Slc2a2 Solute carrier family 2, facilitated glucose transporter member 2 in Mus musculus [P14246]

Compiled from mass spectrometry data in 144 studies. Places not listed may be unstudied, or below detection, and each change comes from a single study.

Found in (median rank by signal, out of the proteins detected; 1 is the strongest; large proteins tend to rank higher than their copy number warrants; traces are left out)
pancreatic islets	#430 of 4300 (6 studies, 240 to 1400)
intestinal villus	#270 of 1000 (1 study)
liver	#870 of 4800 (89 studies, middle half 620 to 1300)
liver-recruited macrophages	#890 of 4600 (1 study)
pancreatic beta cells	#740 of 2700 (2 studies, 400 to 1100)
primary hepatocytes	#1100 of 4900 (2 studies, 1000 to 1100)
glomerulus	#1400 of 6100 (3 studies, 720 to 1600)
MIN6 cells	#1700 of 8300 (1 study)
kidney	#1300 of 5100 (27 studies, middle half 950 to 1700)
hepatocytes	#1200 of 3900 (5 studies, 940 to 2500)
jejunum	#1300 of 4500 (4 studies, 650 to 1600)
kidney tubules	#1500 of 6100 (2 studies, 1500 to 1600)
intestine	#1600 of 6000 (4 studies, 560 to 2700)
kidney cortex	#940 of 1700 (1 study)
small intestine	#2600 of 6000 (2 studies, 2200 to 3000)
kidney glomerulus	#4200 of 8800 (1 study)
ileum	#3900 of 6100 (1 study)
liver sinusoidal endothelial cells	#4500 of 6500 (1 study)

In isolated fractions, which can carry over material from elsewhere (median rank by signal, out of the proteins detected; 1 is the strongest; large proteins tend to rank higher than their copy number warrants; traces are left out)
intestine, integral membranes	#320 of 1900 (1 study)
liver, cytoplasm	#680 of 6600 (1 study)
liver, mitochondria	#460 of 2200 (1 study)
kidney, integral membranes	#450 of 1700 (1 study)
liver, membranes	#640 of 3500 (1 study)
intestinal organoids, mitochondria	#610 of 2700 (1 study)
liver, nuclear extract	#1300 of 6500 (1 study)

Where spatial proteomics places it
plasma membrane	liver

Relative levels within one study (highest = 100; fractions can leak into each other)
liver 100, kidney 44, brain 14
intestinal villus 100, intestinal crypt (Paneth cell-enriched) 26, intestinal smooth muscle 19
kidney 100
liver 100, kidney 60, brain 9
liver 100, kidney 68, small intestine 11

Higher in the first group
differentiated enterocyte-like state (Wnt inhibition with IWP-2) vs crypt-like state (Wnt stimulation with CHIR99021) [mini-gut organoids grown from mouse Lgr5+ intestinal stem cells in Matrigel]: 38-fold (n=3)
differentiated (Wnt inhibition, IWP-2) vs crypt-like (Wnt stimulation, CHIR99021) [mini-gut organoids grown in Matrigel from mouse Lgr5+ intestinal stem cells]: 39-fold (n=3)
4 weeks vs 1 week of age [kidney of C57BL/6J mice]: 2.3-fold (n=10)
methionine-deprived diet vs control diet, both after ischemia-reperfusion injury [kidney of male mice]: 1.8-fold (n=3)
p62 S351A knock-in vs p62 wild type, both with hepatocyte Atg7 knockout [cytoplasmic fraction of livers from 3-month-old C57BL/6 mice]: 2.7-fold
p62 T352A knock-in vs p62 wild type, both with hepatocyte Atg7 knockout [cytoplasmic fraction of livers from 3-month-old C57BL/6 mice]: 3.9-fold

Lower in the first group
Hpb infection (day 14) vs naive, in mast cell ST2 cKO mice [duodenum of adult MCPT5Cre x ST2f/f mast cell ST2 conditional knockout mice]: 2.5-fold (n=4)
Lrrc58 siRNA B vs scramble siRNA [primary hepatocytes isolated from mouse liver, cultured]: 1.4-fold (n=5)
treated vs untreated [ileum of mice]: 2.8-fold (n=8)
Keap1 knockdown vs wild type [mitochondria-enriched fractions from early-passage intestinal organoids of C57BL/6 mice]: 2.7-fold (n=3)
unilateral ureteral obstruction vs sham operation [kidney of adult mice]: 6.6-fold (n=5)
ischemia-reperfusion injury vs sham, both on control diet [kidney of male mice]: 2-fold (n=3)
DEN-induced tumor vs saline-treated liver [mitochondria isolated from liver of adult C3H/HeJ mice]: 2.4-fold (n=8)
Apc/Smad4 intestinal cancer cachexia vs wild-type littermates, males [liver of C57BL/6N-background mice]: 1.5-fold (n=2)
SEKI melanoma xenograft cachexia vs tumour-free controls, males [liver of BALB/c nude mice]: 1.5-fold (n=2)
CCl4 vs olive oil control [liver of male C57BL/6 mice]: 1.4-fold (n=3)
MYC-driven hepatocellular carcinoma (MYC on) vs normal liver (MYC off) [liver of LAP-tTA/tetO-MYC mice]: 6-fold (n=9)
HPRT1 DsiRNA lipid nanoparticles vs no lipid nanoparticles, wild type [liver of mice]: 2-fold (n=3)
hepatocyte Tsc1 knockout with RagA GTP vs wild type [livers of adult female mice after 24 h fasting]: 3.5-fold (n=4)
advanced NASH (fibrotic) vs normal [liver of mice]: 1.7-fold (n=8)
liver-specific Lonp1 knockout vs wild type [liver of mice]: 2.9-fold (n=3)
hepatocyte-specific Atg7 knockout vs control [cytoplasmic fraction of livers from 3-month-old C57BL/6 mice]: 4.4-fold
hepatocyte Atg7 knockout with p62 S351A vs control [cytoplasmic fraction of livers from 3-month-old C57BL/6 mice]: 1.7-fold
long-acting glucagon analogue vs vehicle, chow diet [liver of mice]: 4.2-fold (n=4)
long-acting glucagon analogue vs vehicle, wild type on high-fat diet [liver of mice]: 2.4-fold (n=4)
high-fat diet vs normal chow diet [liver of mice]: 1.6-fold (n=8)
beta-cell Vps41 knockout vs floxed control [pancreatic islets of female mice]: 9.5-fold (n=3)
beta-cell Atg7 knockout vs littermate control [islets of Langerhans from young adult mice]: 1.5-fold (n=3)

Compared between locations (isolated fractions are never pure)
crypt region (Paneth cell-enriched) vs villi [laser-capture microdissected regions of mouse small intestine]: 3.9-fold lower (n=3)
kidney vs brain [Mus musculus]: 3.1-fold higher (n=2)
kidney vs brain [Mus musculus]: 6.6-fold higher (n=2)
kidney vs liver, ZT4 [Mus musculus nuclear extract]: 3.3-fold lower (n=3)
kidney vs liver, ZT7 [Mus musculus nuclear extract]: 2.4-fold lower (n=3)
liver vs brain [Mus musculus]: 7.3-fold higher (n=2)
liver vs brain [Mus musculus]: 11-fold higher (n=2)
lung vs kidney [Mus musculus]: quantified only in kidney (n=3)
lung vs liver, ZT7 [Mus musculus nuclear extract]: quantified only in Liver ZT7 (n=3)
lung vs liver, ZT10 [Mus musculus nuclear extract]: quantified only in Liver ZT10 (n=3)

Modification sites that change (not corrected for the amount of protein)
S522 phosphorylation (P14246): long-acting glucagon analogue vs vehicle, chow diet [liver of mice]: 2.2-fold lower (n=4)